## Human iPSC-derived microglia-like cells treated with 100 nM pleiotrophin versus untreated

Human iPSC-derived microglia-like cells were exposed to 100 nM recombinant pleiotrophin (PTN) and compared with untreated cells. PTN is a heparin-binding growth factor and cytokine that signals through PTPRZ1, ALK and syndecans. In Alzheimer's model brain, PTN is produced by astrocytes and accumulates in microglia.

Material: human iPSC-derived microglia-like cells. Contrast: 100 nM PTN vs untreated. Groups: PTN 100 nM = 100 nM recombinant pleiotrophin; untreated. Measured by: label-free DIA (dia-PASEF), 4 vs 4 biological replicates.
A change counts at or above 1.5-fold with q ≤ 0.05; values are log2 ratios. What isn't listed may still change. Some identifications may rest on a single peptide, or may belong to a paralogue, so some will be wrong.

Of 6922 proteins compared, 4 were higher and 1 lower in “PTN 100 nM” than in “untreated”.

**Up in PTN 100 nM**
* Thymosin beta-4 (TMSB4X) [P62328] | +2.1, 4/4 agree
* Voltage-dependent calcium channel gamma-6 subunit (CACNG6) [Q9BXT2] | +1.4, 4/4 agree
* Translation machinery-associated protein 7 (TMA7) [Q9Y2S6] | +0.9, 4/4 agree
* Glutaredoxin-1 (GLRX) [P35754] | +0.8, 4/4 agree

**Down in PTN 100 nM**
* Casein kinase II subunit beta (CSNK2B) [P67870] | -0.7, 4/4 agree

At this dose few proteins pass the test for change. Apart from the added pleiotrophin itself, thymosin beta-4, an actin-monomer-sequestering peptide, shows the largest rise.